== Mus musculus Ufsp1 (Ufm1-specific protease 1) ==

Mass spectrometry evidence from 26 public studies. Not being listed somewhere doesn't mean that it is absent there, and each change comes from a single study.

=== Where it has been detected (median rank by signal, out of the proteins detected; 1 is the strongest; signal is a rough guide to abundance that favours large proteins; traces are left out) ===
- kidney [#3700 of 7000 (4 studies, 2400 to 4300)]
- soleus muscle [#3200 of 4700 (2 studies, 2900 to 3600)]
- small cell lung cancer cells [#3600 of 5700 (1 study)]
- cerebral cortex [#4300 of 7100 (2 studies, 4000 to 4600)]
- pancreatic islets [#4000 of 5900 (3 studies, 3400 to 4600)]
- hypothalamus [#4100 of 6300 (1 study)]
- cerebellum [#4200 of 6000 (1 study)]
- glomerulus [#4300 of 6300 (1 study)]
- hippocampus [#4600 of 7300 (3 studies, 4300 to 4900)]
- brain [#4200 of 6100 (2 studies, 2700 to 5800)]
- MIN6 cells [#5000 of 8300 (1 study)]
- liver [#4500 of 6400 (1 study)]
- BV-2 cells [#5400 of 8100 (1 study)]
- Hepa 1-6 cells [#5400 of 7800 (1 study)]

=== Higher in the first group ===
- brain of C57BL/6J mice; 4 weeks vs 1 week of age: 1.6x (n=9)
- kidney of C57BL/6J mice; 4 weeks vs 1 week of age: 1.6x (n=10)
- quiescent primary lung fibroblasts from mice, grown to confluence in culture; 450 mOsm/l medium vs 350 mOsm/l control, both at 37 °C: 1.3x (n=2)
- spleen of C57BL/6J mice; 8 weeks vs 4 weeks of age: 1.5x (n=10)

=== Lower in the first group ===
- primary B cells from mouse lymph nodes; activated vs naive: 2.2x (n=3)
- CD19+ B cells sorted from lymph nodes of adult C57BL/6 mice; LPS and IL-4 (24 h) vs naive: 3x (n=3)
- B cells purified from lymph nodes of adult C57BL/6 mice; anti-IgM (40 h) vs naive: quantified only in naive (n=3)
- B cells purified from lymph nodes of adult C57BL/6 mice; anti-IgM + IL-4 (40 h) vs naive: 1.9x (n=3)
- right ventricle of mice; Pkp2 conditional knockout vs control: 1.6x (n=5)

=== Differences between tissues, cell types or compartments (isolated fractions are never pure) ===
- Mus musculus nuclear extract; kidney vs liver, ZT4: 3.8x higher (n=3)
- Mus musculus nuclear extract; kidney vs liver, ZT7: 2.4x higher (n=3)